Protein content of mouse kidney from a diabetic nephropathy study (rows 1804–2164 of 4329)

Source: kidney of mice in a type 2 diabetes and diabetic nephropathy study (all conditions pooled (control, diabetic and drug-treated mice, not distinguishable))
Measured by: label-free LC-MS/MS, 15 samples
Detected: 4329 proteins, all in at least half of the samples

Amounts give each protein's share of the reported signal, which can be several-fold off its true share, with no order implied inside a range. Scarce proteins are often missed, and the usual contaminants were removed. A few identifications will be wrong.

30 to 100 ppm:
B2 18-5 anti-human butyrylcholinesterase (BChE) light chain variable region (A0A0M5KS39); Iron-sulfur clusters transporter ABCB7, mitochondrial (Abcb7) [Q61102]; ATP-binding cassette sub-family C member 4 (Abcc4) [E9Q236]; Abl interactor 1 (Abi1) [B7ZCU2]; Acyl-coenzyme A thioesterase 8 (Acot8) [P58137]; Low molecular weight phosphotyrosine protein phosphatase (Acp1) [Q9D358]; Acylphosphatase-2 (Acyp2) [P56375]; Disintegrin and metalloproteinase domain-containing protein 10 (Adam10) [O35598]; Acylglycerol kinase, mitochondrial (Agk) [Q9ESW4]; 1-acyl-sn-glycerol-3-phosphate acyltransferase gamma (Agpat3) [Q9D517]; Angiotensinogen (Agt) [P11859]; Activator of 90 kDa heat shock protein ATPase homolog 1 (Ahsa1) [Q8BK64]; Aldo-keto reductase family 1, member C19 (Akr1c19) [G3X9Y6]; Retinal dehydrogenase 2 (Aldh1a2) [Q62148]; Acidic leucine-rich nuclear phosphoprotein 32 family member E (Anp32e) [P97822]; AP-3 complex subunit delta-1 (Ap3d1) [O54774]; AP-3 complex subunit mu-1 (Ap3m1) [Q9JKC8]; DCC-interacting protein 13-alpha (Appl1) [Q8K3H0]; DCC-interacting protein 13-beta (Appl2) [Q8K3G9]; Brefeldin A-inhibited guanine nucleotide-exchange protein 1 (Arfgef1) [G3X9K3]; Arfaptin-1 (Arfip1) [G5E8V9]; Rho guanine nucleotide exchange factor 2 (Arhgef2) [Q60875]; Rho guanine nucleotide exchange factor 7 (Arhgef7) [Q9ES28]; ADP-ribosylation factor-like protein 1 (Arl1) [P61211].
ADP-ribosylation factor-like protein 3 (Arl3) [Q9WUL7]; Actin-related protein 2/3 complex subunit 5-like protein (Arpc5l) [Q9D898]; Beta-arrestin-1 (Arrb1) [Q8BWG8]; Sodium/potassium-transporting ATPase subunit beta-3 (Atp1b3) [P97370]; V-type proton ATPase 116 kDa subunit a 1 (Atp6v0a1) [Q9Z1G4]; BAR/IMD domain-containing adapter protein 2 (Baiap2) [Q8BKX1]; BH3-interacting domain death agonist (Bid) [P70444]; Bisphosphoglycerate mutase (Bpgm) [P15327]; ADP-ribosyl cyclase/cyclic ADP-ribose hydrolase 2 (Bst1) [Q64277]; Mitotic checkpoint protein BUB3 (Bub3) [Q9WVA3]; eIF5-mimic protein 2 (Bzw1) [Q9CQC6]; C4b-binding protein (C4bpa) [P08607]; Complement component C8 alpha chain (C8a) [Q8K182]; Carbonic anhydrase 12 (Ca12) [Q8CI85]; Carbonic anhydrase 14 (Ca14) [Q9WVT6]; Carbonic anhydrase 4 (Ca4) [Q64444]; Carbonic anhydrase 5B, mitochondrial (Ca5b) [Q9QZA0]; Calcyclin-binding protein (Cacybp) [Q9CXW3]; Caveolin-1 (Cav1) [P49817]; Carbonyl reductase [NADPH] 3 (Cbr3) [Q8K354]; Cell division cycle and apoptosis regulator protein 1 (Ccar1) [Q8CH18]; Coiled-coil domain-containing protein 22 (Ccdc22) [Q9JIG7]; PAT complex subunit CCDC47 (Ccdc47) [Q9D024]; Mitochondrial potassium channel (Ccdc51) [Q3URS9].
Monocyte differentiation antigen CD14 (Cd14) [P10810]; Leukocyte surface antigen CD47 (Cd47) [Q61735]; Hsp90 co-chaperone Cdc37 (Cdc37) [Q61081]; Serine/threonine-protein kinase MRCK beta (Cdc42bpb) [Q7TT50]; CDK5 regulatory subunit-associated protein 3 (Cdk5rap3) [Q99LM2]; Phosphatidate cytidylyltransferase 2 (Cds2) [Q99L43]; Chromodomain-helicase-DNA-binding protein 4 (Chd4) [Q6PDQ2]; CDGSH iron-sulfur domain-containing protein 3, mitochondrial (Cisd3) [B1AR13]; Cytoskeleton-associated protein 5 (Ckap5) [A2AGT5]; Chloride channel protein ClC-Kb (Clcnkb) [Q9WUB6]; N-acylneuraminate cytidylyltransferase (Cmas) [Q99KK2]; Collagen alpha-4(IV) chain (Col4a4) [Q9QZR9]; Col4a5 protein (Col4a5) [Q80V57]; Catechol O-methyltransferase domain-containing protein 1 (Comtd1) [Q8BIG7]; COP9 signalosome complex subunit 5 (Cops5) [O35864]; Ubiquinone biosynthesis O-methyltransferase, mitochondrial (Coq3) [Q8BMS4]; NADPH-dependent 3-demethoxyubiquinone 3-hydroxylase, mitochondrial (Coq7) [P97478]; Cytochrome c oxidase assembly protein COX20, mitochondrial (Cox20) [Q9D7J4]; Serine/threonine-protein phosphatase CPPED1 (Cpped1) [Q8BFS6]; Casein kinase II subunit beta (Csnk2b) [P67871]; Cystatin-C (Cst3) [P21460]; Dipeptidyl peptidase 1 (Ctsc) [P97821]; Cathepsin F (Ctsf) [Q9R013]; Pro-cathepsin H (Ctsh) [P49935].
Src substrate cortactin (Cttn) [Q60598]; Cullin-1 (Cul1) [Q9WTX6]; Copper homeostasis protein cutC homolog (Cutc) [Q9D8X1]; Cytochrome P450 20A1 (Cyp20a1) [Q8BKE6]; Cytochrome P450 7B1 (Cyp7b1) [Q60991]; CYFIP-related Rac1 interactor B (Cyrib) [Q921M7]; DAZ-associated protein 1 (Dazap1) [Q9JII5]; Drebrin (Dbn1) [Q9QXS6]; Drebrin-like protein (Dbnl) [Q62418]; Exosome complex exonuclease RRP44 (Dis3) [Q9CSH3]; DnaJ homolog subfamily C member 11 (Dnajc11) [Q5U458]; Protein dpy-30 homolog (Dpy30) [Q99LT0]; Developmentally-regulated GTP-binding protein 1 (Drg1) [P32233]; Dynein light chain roadblock-type 1 (Dynlrb1) [P62627]; Dysferlin (Dysf) [Q9ESD7]; Evolutionarily conserved signaling intermediate in Toll pathway, mitochondrial (Ecsit) [Q9QZH6]; Selenocysteine-specific elongation factor (Eefsec) [Q9JHW4]; EGF-containing fibulin-like extracellular matrix protein 1 (Efemp1) [Q8BPB5]; Pro-epidermal growth factor (Egf) [P01132]; Epidermal growth factor receptor (Egfr) [Q01279]; Eukaryotic translation initiation factor 1A, X-chromosomal (Eif1ax) [Q8BMJ3]; Eukaryotic translation initiation factor 3 subunit G (Eif3g) [Q9Z1D1]; Eukaryotic translation initiation factor 3 subunit H (Eif3h) [Q91WK2]; Eukaryotic translation initiation factor 4H (Eif4h) [Q9WUK2].
Eukaryotic translation initiation factor 5 (Eif5) [P59325]; Eukaryotic translation initiation factor 5B (Eif5b) [Q05D44]; ER membrane protein complex subunit 3 (Emc3) [Q99KI3]; Endoplasmic reticulum membrane protein complex subunit 7 (Emc7) [Q9EP72]; Endonuclease domain-containing 1 protein (Endod1) [Q8C522]; Endoglin (Eng) [Q63961]; Ectonucleotide pyrophosphatase/phosphodiesterase family member 1 (Enpp1) [P06802]; Ectonucleoside triphosphate diphosphohydrolase 1 (Entpd1) [P55772]; Endoplasmic reticulum-Golgi intermediate compartment protein 1 (Ergic1) [Q9DC16]; Exocyst complex component 3 (Exoc3) [Q6KAR6]; Exocyst complex component 3-like 2 (Exoc3l2) [D3YUP5]; Coagulation factor XIII A chain (F13a1) [Q8BH61]; Protein FAM98B (Fam98b) [Q80VD1]; Fibulin-5 (Fbln5) [Q9WVH9]; Peptidyl-prolyl cis-trans isomerase FKBP5 (Fkbp5) [Q64378]; Protein flightless-1 homolog (Flii) [Q9JJ28]; Flotillin-2 (Flot2) [Q60634]; Dimethylaniline monooxygenase [N-oxide-forming] 4 (Fmo4) [Q8VHG0]; FERM domain-containing protein 8 (Frmd8) [Q3UFK8]; Far upstream element-binding protein 1 (Fubp1) [Q91WJ8]; Far upstream element (FUSE) binding protein 3 (Fubp3) [A2AJ72]; RNA-binding protein FXR1 (Fxr1) [Q61584]; Ras GTPase-activating protein-binding protein 2 (G3bp2) [P97379]; Gamma-aminobutyric acid receptor-associated protein-like 2 (Gabarapl2) [P60521].
N-acetylgalactosamine kinase (Galk2) [Q68FH4]; N-acetylgalactosamine-6-sulfatase (Galns) [Q571E4]; Guanidinoacetate N-methyltransferase (Gamt) [O35969]; Neutral alpha-glucosidase C (Ganc) [Q8BVW0]; Glycine cleavage system H protein, mitochondrial (Gcsh) [Q91WK5]; Guanine deaminase (Gda) [Q9R111]; Ribosome-releasing factor 2, mitochondrial (Gfm2) [Q8R2Q4]; Gamma-glutamylaminecyclotransferase (Ggact) [Q923B0]; Glyoxalase domain-containing protein 5 (Glod5) [Q9D8I3]; Glutaredoxin-1 (Glrx) [Q9QUH0]; Glycolipid transfer protein (Gltp) [Q9JL62]; GDP-mannose 4,6 dehydratase (Gmds) [Q8K0C9]; Glia maturation factor beta (Gmfb) [Q9CQI3]; Golgin subfamily A member 4 (Golga4) [Q91VW5]; Golgin subfamily A member 5 (Golga5) [Q9QYE6]; Glypican-4 (Gpc4) [P51655]; COP9 signalosome complex subunit 1 (Gps1) [Q99LD4]; Glutathione S-transferase A4 (Gsta4) [P24472]; Guanylate cyclase soluble subunit beta-1 (Gucy1b1) [O54865]; Hepatoma-derived growth factor-related protein 3 (Hdgfl3) [Q9JMG7]; Haloacid dehalogenase-like hydrolase domain-containing protein 3 (Hdhd3) [Q9CYW4]; Huntingtin-interacting protein 1-related protein (Hip1r) [Q9JKY5]; High mobility group protein B2 (Hmgb2) [P30681]; Heme oxygenase 2 (Hmox2) [O70252].
Heterogeneous nuclear ribonucleoprotein A3 (Hnrnpa3) [Q8BG05]; Heterogeneous nuclear ribonucleoprotein L-like (Hnrnpll) [Q921F4]; 4-hydroxyphenylpyruvate dioxygenase (Hpd) [P49429]; Very-long-chain 3-oxoacyl-CoA reductase (Hsd17b12) [O70503]; Serine protease HTRA2, mitochondrial (Htra2) [Q9JIY5]; Isopentenyl-diphosphate Delta-isomerase 1 (Idi1) [P58044]; Interferon-activable protein 211 (Ifi211/Ifi205a) [P0DOV1]; Cation-independent mannose-6-phosphate receptor (Igf2r) [Q07113]; Immunoglobulin kappa variable 6-15 (Igkv6-15) [A0A140T8M5]; Interferon-inducible GTPase 1 (Iigp1) [Q9QZ85]; 2-hydroxyacyl-CoA lyase 2 (Ilvbl) [Q8BU33]; Inosine-5'-monophosphate dehydrogenase 2 (Impdh2) [P24547]; Integrin beta-5 (Itgb5) [O70309]; Iodotyrosine deiodinase 1 (Iyd) [Q9DCX8]; KN motif and ankyrin repeat domain-containing protein 2 (Kank2) [Q8BX02]; Kinesin-like protein (Kif13b) [E9Q4K7]; Kinesin-like protein KIF21A (Kif21a) [Q9QXL2]; Kinesin light chain 1 (Klc1) [Q5UE59]; Kininogen 2 (Kng2) [Q6S9I0]; Importin subunit alpha-3 (Kpna4) [O35343]; Kinectin (Ktn1) [A0A087WPW5]; Probable leucine--tRNA ligase, mitochondrial (Lars2) [Q8VDC0]; Delta(14)-sterol reductase LBR (Lbr) [Q3U9G9]; Neutrophil gelatinase-associated lipocalin (Lcn2) [P11672].
LETM1 domain-containing protein 1 (Letmd1) [Q924L1]; Galectin-9 (Lgals9) [O08573]; Hormone-sensitive lipase (Lipe) [P54310]; LIM and cysteine-rich domains protein 1 (Lmcd1) [Q8VEE1]; Putative RNA-binding protein Luc7-like 2 (Luc7l2) [Q7TNC4]; Latexin (Lxn) [P70202]; Tyrosine-protein kinase Lyn (Lyn) [P25911]; Acyl-protein thioesterase 2 (Lypla2) [Q9WTL7]; LYR motif-containing protein 4 (Lyrm4) [Q8K215]; Cation-dependent mannose-6-phosphate receptor (M6pr) [P24668]; Beta-mannosidase (Manba) [Q8K2I4]; Mesencephalic astrocyte-derived neurotrophic factor (Manf) [Q9CXI5]; Amine oxidase [flavin-containing] B (Maob) [Q8BW75]; Mitogen-activated protein kinase kinase kinase kinase 4 (Map4k4) [P97820]; Mitogen-activated protein kinase 3 (Mapk3) [Q63844]; Myristoylated alanine-rich C-kinase substrate (Marcks) [P26645]; Calcium uniporter protein, mitochondrial (Mcu) [Q3UMR5]; Mitochondrial calcium uniporter regulator 1 (Mcur1) [Q9CXD6]; NADP-dependent malic enzyme, mitochondrial (Me3) [Q8BMF3]; Methionine aminopeptidase 1 (Metap1) [Q8BP48]; Methionine aminopeptidase 2 (Metap2) [O08663]; Mitofusin-2 (Mfn2) [Q80U63]; Sucrase-isomaltase, intestinal (Mgam) [A0A571BF69]; Protein MIX23 (Mix23) [Q8R3Q6].
2-acylglycerol O-acyltransferase 1 (Mogat1) [Q91ZV4]; Large ribosomal subunit protein uL1m (Mrpl1) [Q99N96]; Large ribosomal subunit protein uL30m (Mrpl30) [Q9D7N6]; Large ribosomal subunit protein mL38 (Mrpl38) [Q8K2M0]; Large ribosomal subunit protein uL29m (Mrpl47) [Q8K2Y7]; Small ribosomal subunit protein uS2m (Mrps2) [Q924T2]; Small ribosomal subunit protein mS27 (Mrps27) [Q8BK72]; Small ribosomal subunit protein uS7m (Mrps7) [Q80X85]; Small ribosomal subunit protein uS9m (Mrps9) [Q9D7N3]; Ribosome-recycling factor, mitochondrial (Mrrf) [Q9D6S7]; Metastasis-associated protein MTA2 (Mta2) [Q9R190]; Exosome RNA helicase MTR4 (Mtrex) [Q9CZU3]; Myb-binding protein 1A (Mybbp1a) [Q7TPV4]; c-Myc-binding protein (Mycbp) [Q9EQS3]; Myosin light chain 1/3, skeletal muscle isoform (Myl1/Myl3) [P05977]; N-acetyl-D-glucosamine kinase (Nagk) [Q9QZ08]; N-acetyltransferase 8F1 (Nat8f1) [Q9JIZ0]; N-acetyltransferase family 8 member 3 (Nat8f3/Nat8f7) [Q9JIY8]; Protein NDRG2 (Ndrg2) [Q9QYG0]; NADH dehydrogenase [ubiquinone] 1 alpha subcomplex assembly factor 4 (Ndufaf4) [Q9D1H6]; NHL repeat-containing protein 2 (Nhlrc2) [Q8BZW8]; Neurolysin, mitochondrial (Nln) [Q91YP2]; Glycylpeptide N-tetradecanoyltransferase 1 (Nmt1) [O70310]; Probable aminopeptidase NPEPL1 (Npepl1) [Q6NSR8].
Nuclear protein localization protein 4 homolog (Nploc4) [P60670]; Ribosyldihydronicotinamide dehydrogenase [quinone] (Nqo2) [Q9JI75]; Sterol-4-alpha-carboxylate 3-dehydrogenase, decarboxylating (Nsdhl) [Q9R1J0]; 5'(3')-deoxyribonucleotidase, cytosolic type (Nt5c) [Q9JM14]; Cytosolic 5'-nucleotidase 3A (Nt5c3a) [Q9D020]; Cleavage and polyadenylation specificity factor subunit 5 (Nudt21) [Q9CQF3]; Nuclear pore membrane glycoprotein 210 (Nup210) [Q9QY81]; Nuclear pore complex protein Nup93 (Nup93) [Q8BJ71]; Nuclear pore complex protein Nup98-Nup96 (Nup98) [Q6PFD9]; Odorant-binding protein 1a (Obp1a) [Q9D3H2]; Optic atrophy 3 protein homolog (Opa3) [Q505D7]; Alpha-1-acid glycoprotein 1 (Orm1) [Q60590]; Oxysterol-binding protein-related protein 8 (Osbpl8) [B9EJ86]; Osteoclast-stimulating factor 1 (Ostf1) [Q62422]; 3-oxoacyl-[acyl-carrier-protein] synthase, mitochondrial (Oxsm) [Q9D404]; Serine/threonine-protein kinase OSR1 (Oxsr1) [Q6P9R2]; Polyadenylate-binding protein (Pabpc4) [Q91YZ8]; Platelet-activating factor acetylhydrolase IB subunit alpha1 (Pafah1b3) [Q61205]; Platelet-activating factor acetylhydrolase 2, cytoplasmic (Pafah2) [Q8VDG7]; Poly [ADP-ribose] polymerase 1 (Parp1) [P11103]; PRKC apoptosis WT1 regulator protein (Pawr) [Q925B0]; Poly(rC)-binding protein 2 (Pcbp2) [Q61990]; Protein-L-isoaspartate(D-aspartate) O-methyltransferase (Pcmt1) [P23506]; Choline-phosphate cytidylyltransferase A (Pcyt1a) [P49586].
Programmed cell death protein 4 (Pdcd4) [Q61823]; Protein disulfide-isomerase A5 (Pdia5) [Q921X9]; [Pyruvate dehydrogenase (acetyl-transferring)] kinase isozyme 3, mitochondrial (Pdk3) [Q922H2]; PDZ and LIM domain protein 2 (Pdlim2) [Q8R1G6]; PDZ and LIM domain protein 7 (Pdlim7) [Q3TJD7]; Pyridoxal-dependent decarboxylase domain-containing protein 1 (Pdxdc1) [Q99K01]; Platelet endothelial cell adhesion molecule (Pecam1) [Q08481]; Membrane-associated progesterone receptor component 2 (Pgrmc2) [Q80UU9]; Phytanoyl-CoA dioxygenase domain-containing protein 1 (Phyhd1) [Q9DB26]; Phosphatidylinositol 4-kinase alpha (Pi4ka) [E9Q3L2]; Perilipin-1 (Plin1) [Q8CGN5]; Plexin domain-containing protein 2 (Plxdc2) [Q9DC11]; Protein O-glucosyltransferase 1 (Poglut1) [Q8BYB9]; Serum paraoxonase/arylesterase 2 (Pon2) [Q62086]; Peptidyl-prolyl cis-trans isomerase F, mitochondrial (Ppif) [Q99KR7]; Protein phosphatase 1H (Ppm1h) [Q3UYC0]; Protein phosphatase 1 regulatory subunit 12A (Ppp1r12a) [Q9DBR7]; Serine/threonine-protein phosphatase 6 regulatory subunit 3 (Ppp6r3) [Q922D4]; Protein arginine N-methyltransferase 1 (Prmt1) [Q9JIF0]; Phosphoribosyl pyrophosphate synthase-associated protein 2 (Prpsap2) [Q8R574]; Peroxiredoxin-like 2A (Prxl2a) [Q9CYH2]; Phosphoserine aminotransferase (Psat1) [Q99K85]; Proteasome subunit beta type-6 (Psmb6) [Q60692]; Proteasome subunit beta type-8 (Psmb8) [P28063].
26S proteasome non-ATPase regulatory subunit 4 (Psmd4) [Q3ULG4]; 26S proteasome non-ATPase regulatory subunit 9 (Psmd9) [Q9CR00]; Polypyrimidine tract-binding protein 3 (Ptbp3) [Q8BHD7]; Small ribosomal subunit protein mS39 (Ptcd3) [Q14C51]; Prostaglandin G/H synthase 1 (Ptgs1) [P22437]; Tyrosine-protein phosphatase non-receptor type 11 (Ptpn11) [P35235]; Receptor-type tyrosine-protein phosphatase C (Ptprc) [P06800]; Receptor-type tyrosine-protein phosphatase kappa (Ptprk) [P35822]; Apoptosis-associated speck-like protein containing a CARD (Pycard) [Q9EPB4]; Pyrroline-5-carboxylate reductase 3 (Pycr3) [Q9DCC4]; KH domain-containing RNA-binding protein QKI (Qki) [Q9QYS9]; Queuosine 5'-phosphate N-glycosylase/hydrolase (QNG1) [G3X8U3]; Sulfhydryl oxidase 1 (Qsox1) [Q8BND5]; Ras-related protein Rab-18 (Rab18) [P35293]; Ras-related protein Rab-35 (Rab35) [Q6PHN9]; Ras-related protein Rab-5B (Rab5b) [P61021]; Geranylgeranyl transferase type-2 subunit alpha (Rabggta) [Q9JHK4]; Ras-related protein Ral-A (Rala) [P63321]; Ran-specific GTPase-activating protein (Ranbp1) [P34022]; Histone-binding protein RBBP4 (Rbbp4) [Q60972]; RNA-binding protein 3 (Rbm3) [O89086]; RNA-binding protein 47 (Rbm47) [Q91WT8]; RNA-binding protein 8A (Rbm8a) [Q9CWZ3]; Regulator of chromosome condensation (Rcc1) [Q8VE37].
Retinol dehydrogenase 14 (Rdh14) [Q9ERI6]; N-acylglucosamine 2-epimerase (Renbp) [P82343]; Protein RER1 (Rer1) [Q9CQU3]; Mitochondrial Rho GTPase 2 (Rhot2) [Q8JZN7]; E3 ubiquitin-protein ligase RNF213 (Rnf213) [E9Q555]; Rho-associated protein kinase 1 (Rock1) [P70335]; Large ribosomal subunit protein eL36 (Rpl36) [P47964]; Ras-related GTP-binding protein C (Rragc/Rragd) [Q99K70]; Protein RUFY3 (Rufy3) [Q9D394]; SUMO-activating enzyme subunit 1 (Sae1) [Q9R1T2]; Spliceosome associated factor 3, U4/U6 recycling protein (Sart3) [Q9JLI8]; Sec1 family domain-containing protein 1 (Scfd1) [Q8BRF7]; Retinoid-inducible serine carboxypeptidase (Scpep1) [Q920A5]; Septin-8 (Septin8) [Q8CHH9]; 14-3-3 protein sigma (Sfn) [O70456]; Sphingosine-1-phosphate lyase 1 (Sgpl1) [Q8R0X7]; Single Ig IL-1-related receptor (Sigirr) [Q9JLZ8]; NAD-dependent protein deacylase sirtuin-5, mitochondrial (Sirt5) [Q8K2C6]; Solute carrier family 12 member 7 (Slc12a7) [Q9WVL3]; Solute carrier family 25 member 45 (Slc25a45) [Q8CFJ7]; Choline transporter-like protein 2 (Slc44a2) [Q8BY89]; Sodium/glucose cotransporter 4 (Slc5a9) [Q8VDT1]; Solute carrier family 22 member 18 (Slc67a1) [Q78KK3]; Sodium- and chloride-dependent GABA transporter 2 (Slc6a13) [P31649].
Sodium-dependent neutral amino acid transporter B(0)AT3 (Slc6a18) [O88576]; Sodium/calcium exchanger 1 (Slc8a1) [P70414]; STE20-like serine/threonine-protein kinase (Slk) [O54988]; Stromal membrane-associated protein 1 (Smap1) [Q91VZ6]; SWI/SNF complex subunit SMARCC2 (Smarcc2) [Q6PDG5]; Structural maintenance of chromosomes protein 3 (Smc3) [Q9CW03]; Sphingomyelin phosphodiesterase 2 (Smpd2) [O70572]; WD40 repeat-containing protein SMU1 (Smu1) [Q3UKJ7]; Small nuclear ribonucleoprotein-associated protein B (Snrpb/Snrpn) [P27048]; Small nuclear ribonucleoprotein E (Snrpe) [P62305]; Sorting nexin-12 (Snx12) [O70493]; Sorting nexin-9 (Snx9) [Q91VH2]; Sorbin and SH3 domain-containing protein 1 (Sorbs1) [Q62417]; Signal peptidase complex subunit 2 (Spcs2) [Q9CYN2]; Spectrin beta chain, erythrocytic (Sptb) [P15508]; Signal recognition particle subunit SRP54 (Srp54) [P14576]; Signal recognition particle subunit SRP72 (Srp72) [F8VQC1]; Signal recognition particle receptor subunit beta (Srprb) [P47758]; Serine/arginine-rich splicing factor 10 (Srsf10) [Q9R0U0]; Serine/arginine-rich splicing factor 3 (Srsf3) [P84104]; Signal transducer and activator of transcription 5B (Stat5b/Stat5a) [P42232]; Serine/threonine-protein kinase 24 (Stk24) [Q99KH8]; Transcription elongation factor SPT5 (Supt5h) [O55201]; TATA-binding protein-associated factor 2N (Taf15) [Q3TLE4].
Tapasin (Tapbp) [Q9R233]; Tax1-binding protein 3 (Tax1bp3) [Q9DBG9]; Tubulin-specific chaperone D (Tbcd) [Q8BYA0]; PB1 domain-containing protein (Tfg) [Q9D828]; T-cell-specific guanine nucleotide triphosphate-binding protein 1 (Tgtp1/Tgtp2) [Q62293]; Mitochondrial import inner membrane translocase subunit Tim10 (Timm10) [P62073]; Mitochondrial import inner membrane translocase subunit Tim8 A (Timm8a1) [Q9WVA2]; Transmembrane protein 126A (Tmem126a) [Q9D8Y1]; Lamina-associated polypeptide 2, isoforms beta/delta/epsilon/gamma (Tmpo) [Q61029]; Protein disulfide-isomerase TMX3 (Tmx3) [Q8BXZ1]; Tumor necrosis factor alpha-induced protein 8 (Tnfaip8) [Q921Z5]; Transportin-1 (Tnpo1) [Q8BFY9]; Tensin-3 (Tns3) [Q5SSZ5]; Mitochondrial import receptor subunit TOM22 homolog (Tomm22) [Q9CPQ3]; Ubiquilin-1 (Ubqln1) [Q8R317]; Uroporphyrinogen decarboxylase (Urod) [P70697]; Ubiquitin carboxyl-terminal hydrolase 14 (Usp14) [Q9JMA1]; Vascular cell adhesion protein 1 (Vcam1) [P29533]; Vacuolar protein-sorting-associated protein 25 (Vps25) [Q9CQ80]; VPS35 endosomal protein-sorting factor-like (Vps35l) [Q8BWQ6]; Vacuolar protein-sorting-associated protein 36 (Vps36) [Q91XD6]; Vacuolar protein sorting-associated protein 4B (Vps4b) [P46467]; WD repeat-containing protein 11 (Wdr11) [Q8K1X1]; Exportin-7 (Xpo7) [Q9EPK7].
Synaptobrevin homolog YKT6 (Ykt6) [Q9CQW1].